Title: ZEAMMB73_Zm00001d014030 – Malate dehydrogenase in Zea mays

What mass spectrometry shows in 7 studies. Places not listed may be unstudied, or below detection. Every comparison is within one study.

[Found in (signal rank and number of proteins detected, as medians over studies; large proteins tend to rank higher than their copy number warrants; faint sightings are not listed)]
leaf  #93 of 1700 (1 study)
leaf (Zea mays with Bipolaris maydis)  #260 of 680 (1 study)
callus  #410 of 1400 (1 study)
embryo  #540 of 1700 (1 study)
root  #570 of 1600 (2 studies, 1 to 1100)

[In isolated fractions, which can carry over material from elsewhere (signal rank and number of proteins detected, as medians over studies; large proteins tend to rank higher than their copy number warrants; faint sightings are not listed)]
leaf, depleted of abundant proteins  #250 of 2100 (1 study)
root apoplast, apoplastic fluid  #240 of 1200 (1 study)

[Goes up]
callus induced from immature embryo (one month) vs immature embryo — callus induced in culture from immature zygotic embryos of maize Tuxpeño VS-535 vs immature zygotic embryos of maize Tuxpeño VS-535 — 1.7x (n=3)
callus induced from mature embryo (one month) vs mature embryo — callus induced in culture from mature zygotic embryos of maize Tuxpeño VS-535 vs mature zygotic embryos of maize Tuxpeño VS-535 — 2.8x (n=3)

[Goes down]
mature embryo vs immature embryo — mature zygotic embryos of maize Tuxpeño VS-535 vs immature zygotic embryos of maize Tuxpeño VS-535 — 2.2x (n=3)